**HEATR5B, HEAT repeat containing 5B in Sus scrofa**

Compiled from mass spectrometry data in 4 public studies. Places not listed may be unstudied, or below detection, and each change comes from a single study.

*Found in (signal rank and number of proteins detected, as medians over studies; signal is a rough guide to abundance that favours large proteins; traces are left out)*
pituitary gland	no. 2200 of 6400 (1 study)
pancreatic ductal organoids	no. 4300 of 8300 (1 study)
pancreas	no. 3900 of 6900 (1 study)
anterior pituitary cells	no. 3800 of 6400 (1 study)